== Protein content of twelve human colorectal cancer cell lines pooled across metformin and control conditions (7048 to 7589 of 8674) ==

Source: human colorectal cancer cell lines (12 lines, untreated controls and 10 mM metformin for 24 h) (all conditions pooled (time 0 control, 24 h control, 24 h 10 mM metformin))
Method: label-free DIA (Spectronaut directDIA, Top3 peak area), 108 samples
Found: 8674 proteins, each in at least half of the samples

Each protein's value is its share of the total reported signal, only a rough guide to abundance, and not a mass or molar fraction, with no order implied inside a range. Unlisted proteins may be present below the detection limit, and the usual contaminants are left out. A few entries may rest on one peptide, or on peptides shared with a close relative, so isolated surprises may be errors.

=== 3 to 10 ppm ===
ABCC2 (ATP-binding cassette sub-family C member 2); ABHD13 (Protein ABHD13); ABHD17C (Alpha/beta hydrolase domain-containing protein 17C); ABHD6 (Monoacylglycerol lipase ABHD6); ABRAXAS1 (BRCA1-A complex subunit Abraxas 1); ADAT1 (tRNA-specific adenosine deaminase 1); ADAT3 (Probable inactive tRNA-specific adenosine deaminase-like protein 3); ADCK5 (Uncharacterized aarF domain-containing protein kinase 5); ADGRG6 (Adhesion G-protein coupled receptor G6); ADIRF (Adipogenesis regulatory factor); AEBP2 (Zinc finger protein AEBP2); AFAP1 (Actin filament-associated protein 1); AFF4 (AF4/FMR2 family member 4); AGGF1 (Angiogenic factor with G patch and FHA domains 1); AIF1L (Allograft inflammatory factor 1-like); AIG1 (Androgen-induced gene 1 protein); AKNA (Microtubule organization protein AKNA); ALDH1L1 (Cytosolic 10-formyltetrahydrofolate dehydrogenase); ALG12 (Dol-P-Man:Man(7)GlcNAc(2)-PP-Dol alpha-1,6-mannosyltransferase); ALKBH1 (Nucleic acid dioxygenase ALKBH1); ALKBH8 (tRNA (carboxymethyluridine(34)-5-O)-methyltransferase ALKBH8); AMBRA1 (Activating molecule in BECN1-regulated autophagy protein 1); AMOTL2 (Angiomotin-like protein 2); ANGEL1 (Protein angel homolog 1); ANGEL2 (Protein angel homolog 2).
ANKRD49 (Ankyrin repeat domain-containing protein 49); ANTXR2 (Anthrax toxin receptor 2); AP4E1 (AP-4 complex subunit epsilon-1); AP5B1 (AP-5 complex subunit beta-1); AP5M1 (AP-5 complex subunit mu-1); AP5S1 (AP-5 complex subunit sigma-1); AP5Z1 (AP-5 complex subunit zeta-1); ARHGAP10 (Rho GTPase-activating protein 10); ARHGAP21 (Rho GTPase-activating protein 21); ARHGAP4 (Rho GTPase-activating protein 4); ARL5A (ADP-ribosylation factor-like protein 5A); ARSB (Arylsulfatase B); ARV1 (Protein ARV1); ARVCF (Splicing regulator ARVCF); ASAP2 (Arf-GAP with SH3 domain, ANK repeat and PH domain-containing protein 2); ATM (Serine-protein kinase ATM); ATP12A (Potassium-transporting ATPase alpha chain 2); ATP13A2 (Polyamine-transporting ATPase 13A2); ATP13A3 (Polyamine-transporting ATPase 13A3); ATP7A (Copper-transporting ATPase 1); ATR (Serine/threonine-protein kinase ATR); ATRN (Attractin); BACH1 (Transcription regulator protein BACH1); BANP (Protein BANP); BAP1 (Ubiquitin carboxyl-terminal hydrolase BAP1).
BARD1 (BRCA1-associated RING domain protein 1); BCAR3 (Breast cancer anti-estrogen resistance protein 3); BCL2L2 (Bcl-2-like protein 2); BCL9 (B-cell CLL/lymphoma 9 protein); BHLHA15 (Class A basic helix-loop-helix protein 15); BLTP3B (Bridge-like lipid transfer protein family member 3B); BRSK2 (Serine/threonine-protein kinase BRSK2); BTN2A1 (Butyrophilin subfamily 2 member A1); C15orf39 (Uncharacterized protein C15orf39); C1orf210 (Type III endosome membrane protein TEMP); C4orf33 (UPF0462 protein C4orf33); C6orf89 (Bombesin receptor-activated protein C6orf89); CAMK1D (Calcium/calmodulin-dependent protein kinase type 1D); CAMKMT (Calmodulin-lysine N-methyltransferase); CAPN15 (Calpain-15); CARD11 (Caspase recruitment domain-containing protein 11); CARD19 (Caspase recruitment domain-containing protein 19); CASTOR2 (Cytosolic arginine sensor for mTORC1 subunit 2); CBX2 (Chromobox protein homolog 2); CCDC126 (Coiled-coil domain-containing protein 126); CCDC186 (Coiled-coil domain-containing protein 186); CCDC71L (Coiled-coil domain-containing protein 71L); CCDC88C (Protein Daple); CCNC (Cyclin-C); CCNE2 (G1/S-specific cyclin-E2).
CDC25B (M-phase inducer phosphatase 2); CDC42EP3 (Cdc42 effector protein 3); CDC42SE1 (CDC42 small effector protein 1); CDHR5 (Cadherin-related family member 5); CDK18 (Cyclin-dependent kinase 18); CDKN1A (Cyclin-dependent kinase inhibitor 1); CENPK (Centromere protein K); CENPQ (Centromere protein Q); CEP135 (Centrosomal protein of 135 kDa); CEP192 (Centrosomal protein of 192 kDa); CEP350 (Centrosome-associated protein 350); CEP78 (Centrosomal protein of 78 kDa); CFAP36 (Cilia- and flagella-associated protein 36); CFAP97 (Cilia- and flagella-associated protein 97); CHCHD1 (Small ribosomal subunit protein mS37); CHCHD5 (Coiled-coil-helix-coiled-coil-helix domain-containing protein 5); CHKB (Choline/ethanolamine kinase); CKS2 (Cyclin-dependent kinases regulatory subunit 2); CLASRP (CLK4-associating serine/arginine rich protein); CLEC16A (Protein CLEC16A); CLOCK (Circadian locomoter output cycles protein kaput); CLSPN (Claspin); COX18 (Cytochrome c oxidase assembly protein COX18, mitochondrial); CPQ (Carboxypeptidase Q); CREBBP (CREB-binding protein).
CRELD1 (Protein disulfide isomerase CRELD1); CRTC3 (CREB-regulated transcription coactivator 3); CRYBG3 (Very large A-kinase anchor protein); CSNK1E (Casein kinase I isoform epsilon); CSNK1G1 (Casein kinase I isoform gamma-1); CSNK1G2 (Casein kinase I isoform gamma-2); CTIF (CBP80/20-dependent translation initiation factor); CTNNAL1 (Alpha-catulin); CYB561D2 (Transmembrane reductase CYB561D2); CYB5R2 (NADH-cytochrome b5 reductase 2); CYP4F11 (Cytochrome P450 4F11); DAAM1 (Disheveled-associated activator of morphogenesis 1); DACH1 (Dachshund homolog 1); DCAF10 (DDB1- and CUL4-associated factor 10); DCAF15 (DDB1- and CUL4-associated factor 15); DCAF5 (DDB1- and CUL4-associated factor 5); DCP2 (m7GpppN-mRNA hydrolase); DCUN1D3 (DCN1-like protein 3); DDX59 (Probable ATP-dependent RNA helicase DDX59); DEGS1 (Sphingolipid delta(4)-desaturase DES1); DGKZ (Diacylglycerol kinase zeta); DHDDS (Dehydrodolichyl diphosphate synthase complex subunit DHDDS); DHX34 (Probable ATP-dependent RNA helicase DHX34); DIP2A (Disco-interacting protein 2 homolog A); DIS3L (DIS3-like exonuclease 1).
DKK1 (Dickkopf-related protein 1); DLG5 (Disks large homolog 5); DMTN (Dematin); DMXL2 (DmX-like protein 2); DNAJB14 (DnaJ homolog subfamily B member 14); DNAJB9 (DnaJ homolog subfamily B member 9); DNAJC21 (DnaJ homolog subfamily C member 21); DNAJC25 (DnaJ homolog subfamily C member 25); DNASE1L1 (Deoxyribonuclease-1-like 1); DOCK4 (Dedicator of cytokinesis protein 4); DPH7 (Diphthine methyltransferase); DTD2 (D-aminoacyl-tRNA deacylase 2); DTNA (Dystrobrevin alpha); DUSP6 (Dual specificity protein phosphatase 6); DVL1 (Segment polarity protein dishevelled homolog DVL-1); E2F6 (Transcription factor E2F6); E4F1 (Transcription factor E4F1); EDEM2 (ER degradation-enhancing alpha-mannosidase-like protein 2); EDRF1 (Erythroid differentiation-related factor 1); EEF1AKMT1 (EEF1A lysine methyltransferase 1); EFR3A (Protein EFR3 homolog A); EIF2AK1 (Eukaryotic translation initiation factor 2-alpha kinase 1); ELOA (Elongin-A); ENTPD2 (Ectonucleoside triphosphate diphosphohydrolase 2); ENTPD5 (Nucleoside diphosphate phosphatase ENTPD5).
ENY2 (Transcription and mRNA export factor ENY2); EP400P1 (Putative EP400-like protein); EPHX4 (Epoxide hydrolase 4); ERBB3 (Receptor tyrosine-protein kinase erbB-3); ERCC4 (DNA repair endonuclease XPF); EREG (Proepiregulin); ERRFI1 (ERBB receptor feedback inhibitor 1); ESPN (Espin); EXPH5 (Exophilin-5); EXTL2 (Exostosin-like 2); FAM118A (Protein FAM118A); FAM241A (Uncharacterized protein FAM241A); FAM76A (Protein FAM76A); FAM83F (Protein FAM83F); FAM83G (Protein FAM83G); FAM89A (Protein FAM89A); FBXL20 (F-box/LRR-repeat protein 20); FBXO28 (F-box only protein 28); FBXO38 (F-box only protein 38); FGD3 (FYVE, RhoGEF and PH domain-containing protein 3); FGD5 (FYVE, RhoGEF and PH domain-containing protein 5); FIZ1 (Flt3-interacting zinc finger protein 1); FKBP7 (Peptidyl-prolyl cis-trans isomerase FKBP7); FOXA1 (Hepatocyte nuclear factor 3-alpha); FPGT (Fucose-1-phosphate guanylyltransferase).
FURIN (Furin); FYTTD1 (UAP56-interacting factor); GABARAP (Gamma-aminobutyric acid receptor-associated protein); GABARAPL1 (Gamma-aminobutyric acid receptor-associated protein-like 1); GANC (Neutral alpha-glucosidase C); GBA2 (Non-lysosomal glucosylceramidase); GCNT1 (Beta-1,3-galactosyl-O-glycosyl-glycoprotein beta-1,6-N-acetylglucosaminyltransferase); GCNT3 (Beta-1,3-galactosyl-O-glycosyl-glycoprotein beta-1,6-N-acetylglucosaminyltransferase 3); GDE1 (Glycerophosphodiester phosphodiesterase 1); GGACT (Gamma-glutamylaminecyclotransferase); GGNBP2 (Gametogenetin-binding protein 2); GID8 (Glucose-induced degradation protein 8 homolog); GJB3 (Gap junction beta-3 protein); GMIP (GEM-interacting protein); GOLGA1 (Golgin subfamily A member 1); GOLGA7B (Golgin subfamily A member 7B); GON4L (GON-4-like protein); GPBP1 (Vasculin); GPBP1L1 (Vasculin-like protein 1); GPR180 (Integral membrane protein GPR180); GPR39 (G-protein coupled receptor 39); GPRIN1 (G protein-regulated inducer of neurite outgrowth 1); GPX3 (Glutathione peroxidase 3); GRHL1 (Grainyhead-like protein 1 homolog); GRK6 (G protein-coupled receptor kinase 6).
GSDMA (Gasdermin-A); GSTM1 (Glutathione S-transferase Mu 1); GSTM4 (Glutathione S-transferase Mu 4); GTSE1 (G2 and S phase-expressed protein 1); HAUS3 (HAUS augmin-like complex subunit 3); HELZ (Probable helicase with zinc finger domain); HEMK2 (Methyltransferase HEMK2); HERPUD1 (Homocysteine-responsive endoplasmic reticulum-resident ubiquitin-like domain member 1 protein); HLA-E (HLA class I histocompatibility antigen, alpha chain E); HMBOX1 (Homeobox-containing protein 1); HMG20B (SWI/SNF-related matrix-associated actin-dependent regulator of chromatin subfamily E member 1-related); HOXA13 (Homeobox protein Hox-A13); HSD11B2 (11-beta-hydroxysteroid dehydrogenase type 2); ID1 (DNA-binding protein inhibitor ID-1); IDO1 (Indoleamine 2,3-dioxygenase 1); IFRD1 (Interferon-related developmental regulator 1); IFT52 (Intraflagellar transport protein 52 homolog); IFT56 (Intraflagellar transport protein 56); IGFBP4 (Insulin-like growth factor-binding protein 4); IGFBP6 (Insulin-like growth factor-binding protein 6); ILRUN (Protein ILRUN); IMMP2L (Mitochondrial inner membrane protease subunit 2); ING3 (Inhibitor of growth protein 3); INPP5B (Type II inositol 1,4,5-trisphosphate 5-phosphatase); IRF5 (Interferon regulatory factor 5).
ITGB1BP1 (Integrin beta-1-binding protein 1); JADE3 (Protein Jade-3); JAG1 (Protein jagged-1); JAM3 (Junctional adhesion molecule C); JCAD (Junctional cadherin 5-associated protein); JMJD1C (Probable JmjC domain-containing histone demethylation protein 2C); JMY (Junction-mediating and -regulatory protein); JPH1 (Junctophilin-1); KANSL1 (KAT8 regulatory NSL complex subunit 1); KAT5 (Histone acetyltransferase KAT5); KCTD10 (BTB/POZ domain-containing adapter for CUL3-mediated RhoA degradation protein 3); KDM4B (Lysine-specific demethylase 4B); KIAA0930 (Uncharacterized protein KIAA0930); KIF20A (Kinesin-like protein KIF20A); KIF20B (Kinesin-like protein KIF20B); KIF3B (Kinesin-like protein KIF3B); KIRREL1 (Kin of IRRE-like protein 1); KLF13 (Krueppel-like factor 13); KLF3 (Krueppel-like factor 3); KLHL11 (Kelch-like protein 11); KMT2D (Histone-lysine N-methyltransferase 2D); KRTCAP3 (Keratinocyte-associated protein 3); L3MBTL2 (Lethal(3)malignant brain tumor-like protein 2); LAMB2 (Laminin subunit beta-2); LCMT2 (tRNA wybutosine-synthesizing protein 4).
LCOR (Ligand-dependent corepressor); LENG8 (Leukocyte receptor cluster member 8); LRRC41 (Leucine-rich repeat-containing protein 41); LRRC8C (Volume-regulated anion channel subunit LRRC8C); LSM1 (U6 snRNA-associated Sm-like protein LSm1); LTO1 (Protein LTO1 homolog); LYST (Lysosomal-trafficking regulator); LZIC (Protein LZIC); MAB21L4 (Protein mab-21-like 4); MANBAL (Protein MANBAL); MAP2K5 (Dual specificity mitogen-activated protein kinase kinase 5); MAP4K3 (Mitogen-activated protein kinase kinase kinase kinase 3); MAPKAP1 (Target of rapamycin complex 2 subunit MAPKAP1); MAST2 (Microtubule-associated serine/threonine-protein kinase 2); MAST4 (Microtubule-associated serine/threonine-protein kinase 4); MAU2 (MAU2 chromatid cohesion factor homolog); MBIP (MAP3K12-binding inhibitory protein 1); MBLAC1 (Metallo-beta-lactamase domain-containing protein 1); MBNL2 (Muscleblind-like protein 2); MCOLN1 (Mucolipin-1); MCRIP2 (MAPK regulated corepressor interacting protein 2); MCUB (Calcium uniporter regulatory subunit MCUb, mitochondrial); MECOM (Histone-lysine N-methyltransferase MECOM); MED26 (Mediator of RNA polymerase II transcription subunit 26); MED29 (Mediator of RNA polymerase II transcription subunit 29).
MED31 (Mediator of RNA polymerase II transcription subunit 31); METTL18 (Histidine protein methyltransferase 1 homolog); METTL8 (tRNA N(3)-cytidine methyltransferase METTL8, mitochondrial); MFSD6 (Major facilitator superfamily domain-containing protein 6); MGAT3 (Beta-1,4-mannosyl-glycoprotein 4-beta-N-acetylglucosaminyltransferase); Mgu (Uroporphyrinogen-III synthase); MIGA2 (Mitoguardin 2); MINDY1 (Ubiquitin carboxyl-terminal hydrolase MINDY-1); MIX23 (Protein MIX23); MLX (Max-like protein X); MMAA (Methylmalonic aciduria type A protein, mitochondrial); MMADHC (Cobalamin trafficking protein CblD); MMP7 (Matrilysin); MMS22L (Protein MMS22-like); MND1 (Meiotic nuclear division protein 1 homolog); MON1B (Vacuolar fusion protein MON1 homolog B); MOSPD1 (Motile sperm domain-containing protein 1); MRTFA (Myocardin-related transcription factor A); MSL2 (E3 ubiquitin-protein ligase MSL2); MTCL1 (Microtubule cross-linking factor 1); MTCL2 (Microtubule cross-linking factor 2); MTRF1 (Peptide chain release factor 1, mitochondrial); MTRF1L (Peptide chain release factor 1-like, mitochondrial); MTUS1 (Microtubule-associated tumor suppressor 1); MUC1 (Mucin-1).
MYCBP (c-Myc-binding protein); MYO7B (Unconventional myosin-VIIb); NCBP2AS2 (Protein NCBP2AS2); NCOA2 (Nuclear receptor coactivator 2); NCOA4 (Nuclear receptor coactivator 4); NDFIP2 (NEDD4 family-interacting protein 2); NDUFAF6 (NADH dehydrogenase (ubiquinone) complex I, assembly factor 6); NECTIN1 (Nectin-1); NEK6 (Serine/threonine-protein kinase Nek6); NFAT5 (Nuclear factor of activated T-cells 5); NIBAN1 (Protein Niban 1); NMRK1 (Nicotinamide riboside kinase 1); NMT2 (Glycylpeptide N-tetradecanoyltransferase 2); NOCT (Nocturnin); NPNT (Nephronectin); NPRL3 (GATOR1 complex protein NPRL3); NR2F6 (Nuclear receptor subfamily 2 group F member 6); NSD2 (Histone-lysine N-methyltransferase NSD2); NUDT18 (8-oxo-dGDP phosphatase NUDT18); OAF (Out at first protein homolog); ORAI1 (Calcium release-activated calcium channel protein 1); OTUD5 (OTU domain-containing protein 5); OTUD7B (OTU domain-containing protein 7B); P3H4 (Endoplasmic reticulum protein SC65); PAPOLG (Poly(A) polymerase gamma).
PASK (PAS domain-containing serine/threonine-protein kinase); PDE4DIP (Myomegalin); PDK2 ([Pyruvate dehydrogenase (acetyl-transferring)] kinase isozyme 2, mitochondrial); PDSS1 (All trans-polyprenyl-diphosphate synthase PDSS1); PDZK1 (Na(+)/H(+) exchange regulatory cofactor NHE-RF3); PER2 (Period circadian protein homolog 2); PFDN5 (Prefoldin subunit 5); PGS1 (CDP-diacylglycerol--glycerol-3-phosphate 3-phosphatidyltransferase, mitochondrial); PHAF1 (Phagosome assembly factor 1); PHETA2 (Sesquipedalian-2); PHF12 (PHD finger protein 12); PHF2 (Lysine-specific demethylase PHF2); PHF21A (PHD finger protein 21A); PHKA2 (Phosphorylase b kinase regulatory subunit alpha, liver isoform); PI4KB (Phosphatidylinositol 4-kinase beta); PIEZO1 (Piezo-type mechanosensitive ion channel component 1); PIK3C2B (Phosphatidylinositol 4-phosphate 3-kinase C2 domain-containing subunit beta); PIK3R2 (Phosphatidylinositol 3-kinase regulatory subunit beta); PIP5K1C (Phosphatidylinositol 4-phosphate 5-kinase type-1 gamma); PITX1 (Pituitary homeobox 1); PKP4 (Plakophilin-4); PLAAT3 (Phospholipase A and acyltransferase 3); PLEKHO2 (Pleckstrin homology domain-containing family O member 2); PLXNA2 (Plexin-A2); PMF1 (Polyamine-modulated factor 1).
PMM1 (Phosphomannomutase 1); POC1A (POC1 centriolar protein homolog A); POGLUT2 (Protein O-glucosyltransferase 2); POT1 (Protection of telomeres protein 1); PPP1R16A (Protein phosphatase 1 regulatory subunit 16A); PPP1R21 (Protein phosphatase 1 regulatory subunit 21); PRDM10 (PR domain zinc finger protein 10); PRMT6 (Protein arginine N-methyltransferase 6); PROM2 (Prominin-2); PROS1 (Vitamin K-dependent protein S); PRPF18 (Pre-mRNA-splicing factor 18); PTPN3 (Tyrosine-protein phosphatase non-receptor type 3); PTPRG (Receptor-type tyrosine-protein phosphatase gamma); RAB17 (Ras-related protein Rab-17); RAB28 (Ras-related protein Rab-28); RAD17 (Cell cycle checkpoint protein RAD17); RALGAPA1 (Ral GTPase-activating protein subunit alpha-1); RAP1GAP2 (Rap1 GTPase-activating protein 2); RAPGEF1 (Rap guanine nucleotide exchange factor 1); RASA3 (Ras GTPase-activating protein 3); RASAL1 (RasGAP-activating-like protein 1); RASAL2 (Ras GTPase-activating protein nGAP); RB1CC1 (RB1-inducible coiled-coil protein 1); RBL1 (Retinoblastoma-like protein 1); RBPMS (RNA-binding protein with multiple splicing).
RBSN (Rabenosyn-5); RECQL5 (ATP-dependent DNA helicase Q5); RFC1 (Replication factor C subunit 1); RFFL (E3 ubiquitin-protein ligase rififylin); RGN (Regucalcin); RGP1 (RAB6A-GEF complex partner protein 2); RGS19 (Regulator of G-protein signaling 19); RGS4 (Regulator of G-protein signaling 4); RIOK2 (Serine/threonine-protein kinase RIO2); RIPK2 (Receptor-interacting serine/threonine-protein kinase 2); RNF10 (E3 ubiquitin-protein ligase RNF10); RNF141 (RING finger protein 141); RNF4 (E3 ubiquitin-protein ligase RNF4); RNF5 (E3 ubiquitin-protein ligase RNF5); RNF6 (E3 ubiquitin-protein ligase RNF6); RSPRY1 (RING finger and SPRY domain-containing protein 1); RUFY3 (Protein RUFY3); RUNDC1 (RUN domain-containing protein 1); SAMD4A (Protein Smaug homolog 1); SASH1 (SAM and SH3 domain-containing protein 1); SBF2 (Myotubularin-related protein 13); SCAI (Protein SCAI); SCAPER (S phase cyclin A-associated protein in the endoplasmic reticulum); SCARA3 (Scavenger receptor class A member 3); SCD5 (Stearoyl-CoA desaturase 5).
SCYL3 (Protein-associating with the carboxyl-terminal domain of ezrin); SECISBP2L (Selenocysteine insertion sequence-binding protein 2-like); SEMA3B (Semaphorin-3B); SEMA3C (Semaphorin-3C); SENP2 (Sentrin-specific protease 2); SERGEF (Secretion-regulating guanine nucleotide exchange factor); SERINC3 (Serine incorporator 3); SETMAR (Histone-lysine N-methyltransferase SETMAR); SEZ6L2 (Seizure 6-like protein 2); SGMS1 (Phosphatidylcholine:ceramide cholinephosphotransferase 1); SGSM3 (Small G protein signaling modulator 3); SH3RF2 (E3 ubiquitin-protein ligase SH3RF2); SHB (SH2 domain-containing adapter protein B); SHF (SH2 domain-containing adapter protein F); SLC18B1 (MFS-type transporter SLC18B1); SLC25A16 (Solute carrier family 25 member 16); SLC25A29 (Mitochondrial basic amino acids transporter); SLC35A3 (UDP-N-acetylglucosamine transporter); SLC38A9 (Neutral amino acid transporter 9); SLC43A1 (Large neutral amino acids transporter small subunit 3); SLC44A2 (Choline transporter-like protein 2); SLC44A4 (Choline transporter-like protein 4); SLC4A7 (Sodium bicarbonate cotransporter 3); SMC5 (Structural maintenance of chromosomes protein 5); SMIM8 (Small integral membrane protein 8).
SMTNL2 (Smoothelin-like protein 2); SMUG1 (Single-strand selective monofunctional uracil DNA glycosylase); SNAP47 (Synaptosomal-associated protein 47); SNAPC4 (snRNA-activating protein complex subunit 4); SOCS6 (Suppressor of cytokine signaling 6); SP2 (Transcription factor Sp2); SPATA33 (Spermatogenesis-associated protein 33); SPC25 (Kinetochore protein Spc25); SPON1 (Spondin-1); SRBD1 (S1 RNA-binding domain-containing protein 1); SRGAP2 (SLIT-ROBO Rho GTPase-activating protein 2); SRR (Serine racemase); SS18L1 (Calcium-responsive transactivator); STAMBPL1 (AMSH-like protease); STC1 (Stanniocalcin-1); STIM2 (Stromal interaction molecule 2); STYX (Serine/threonine/tyrosine-interacting protein); TAB3 (TGF-beta-activated kinase 1 and MAP3K7-binding protein 3); TAF2 (Transcription initiation factor TFIID subunit 2); TAF3 (Transcription initiation factor TFIID subunit 3); TBC1D22B (TBC1 domain family member 22B); TBC1D7 (TBC1 domain family member 7); TBXAS1 (Thromboxane-A synthase); TCF7 (Transcription factor 7); TCF7L2 (Transcription factor 7-like 2).
TECPR1 (Tectonin beta-propeller repeat-containing protein 1); TENT4A (Terminal nucleotidyltransferase 4A); TEPSIN (AP-4 complex accessory subunit Tepsin); TEX2 (Testis-expressed protein 2); TFE3 (Transcription factor E3); TGFB1I1 (Transforming growth factor beta-1-induced transcript 1 protein); TGFBR1 (TGF-beta receptor type-1); TIMM17A (Mitochondrial import inner membrane translocase subunit Tim17-A); TIMM9 (Mitochondrial import inner membrane translocase subunit Tim9); TINAGL1 (Tubulointerstitial nephritis antigen-like); TLCD4 (TLC domain-containing protein 4); TM7SF3 (Transmembrane 7 superfamily member 3); TMC5 (Transmembrane channel-like protein 5); TMCO6 (Transmembrane and coiled-coil domain-containing protein 6); TMEM104 (Transmembrane protein 104); TMEM184B (Transmembrane protein 184B); TMEM68 (DGAT1/2-independent enzyme synthesizing storage lipids); TNRC6A (Trinucleotide repeat-containing gene 6A protein); TNRC6B (Trinucleotide repeat-containing gene 6B protein); TOMM40L (Mitochondrial import receptor subunit TOM40B); TOP3A (DNA topoisomerase 3-alpha); TOPBP1 (DNA topoisomerase 2-binding protein 1); TPCN1 (Two pore channel protein 1); TPK1 (Thiamine pyrophosphokinase 1); TPPP (Tubulin polymerization-promoting protein).
TRAF7 (E3 ubiquitin-protein ligase TRAF7); TRAK2 (Trafficking kinesin-binding protein 2); TRAM2 (Translocating chain-associated membrane protein 2); TRANK1 (TPR and ankyrin repeat-containing protein 1); TRAPPC10 (Trafficking protein particle complex subunit 10); TSC1 (Hamartin); TSEN2 (tRNA-splicing endonuclease subunit Sen2); TSKU (Tsukushi); TTC17 (Tetratricopeptide repeat protein 17); TTC33 (Tetratricopeptide repeat protein 33); TTC39A (Tetratricopeptide repeat protein 39A); TTC7A (Tetratricopeptide repeat protein 7A); TUBE1 (Tubulin epsilon chain); TUFT1 (Tuftelin); TUT1 (Speckle targeted PIP5K1A-regulated poly(A) polymerase); TVP23B (Golgi apparatus membrane protein TVP23 homolog B); TWSG1 (Twisted gastrulation protein homolog 1); TYSND1 (Peroxisomal leader peptide-processing protease); TYW1 (S-adenosyl-L-methionine-dependent tRNA 4-demethylwyosine synthase TYW1); UBASH3B (Ubiquitin-associated and SH3 domain-containing protein B); UBE3B (Ubiquitin-protein ligase E3B); UBL3 (Ubiquitin-like protein 3); UBL4A (Ubiquitin-like protein 4A); UBN2 (Ubinuclein-2); UBTD2 (Ubiquitin domain-containing protein 2).
ULK3 (Serine/threonine-protein kinase ULK3); UMAD1 (UBAP1-MVB12-associated (UMA)-domain containing protein 1); UNC119 (Protein unc-119 homolog A); UPF3A (Regulator of nonsense transcripts 3A); UPRT (Uracil phosphoribosyltransferase homolog); USB1 (U6 snRNA phosphodiesterase 1); USP20 (Ubiquitin carboxyl-terminal hydrolase 20); USP32 (Ubiquitin carboxyl-terminal hydrolase 32); USP40 (Ubiquitin carboxyl-terminal hydrolase 40); VCF1 (Protein VCF1); WASF1 (Actin-binding protein WASF1); WDR24 (GATOR2 complex protein WDR24); WDR54 (WD repeat-containing protein 54); WDR62 (WD repeat-containing protein 62); WDR7 (WD repeat-containing protein 7); WDR83 (WD repeat domain-containing protein 83); WRN (Bifunctional 3'-5' exonuclease/ATP-dependent helicase WRN); XPC (DNA repair protein complementing XP-C cells); YAE1 (Protein YAE1 homolog); YEATS2 (YEATS domain-containing protein 2); YPEL5 (Protein yippee-like 5); ZBTB2 (Zinc finger and BTB domain-containing protein 2); ZBTB21 (Zinc finger and BTB domain-containing protein 21); ZBTB7B (Zinc finger and BTB domain-containing protein 7B); ZCCHC3 (Zinc finger CCHC domain-containing protein 3).
ZDHHC12 (Palmitoyltransferase ZDHHC12); ZDHHC17 (Palmitoyltransferase ZDHHC17); ZDHHC6 (Palmitoyltransferase ZDHHC6); ZFAND5 (AN1-type zinc finger protein 5); ZFC3H1 (Zinc finger C3H1 domain-containing protein); ZFHX3 (Zinc finger homeobox protein 3); ZFYVE27 (Protrudin); ZNF217 (Zinc finger protein 217); ZNF277 (Zinc finger protein 277); ZNF385A (Zinc finger protein 385A); ZNF414 (Zinc finger protein 414); ZNF451 (E3 SUMO-protein ligase ZNF451); ZNF629 (Zinc finger protein 629); ZNF800 (Zinc finger protein 800); ZNFX1 (NFX1-type zinc finger-containing protein 1); ZNG1B/ZNG1A (Zinc-regulated GTPase metalloprotein activator 1B); ZZEF1 (Zinc finger ZZ-type and EF-hand domain-containing protein 1).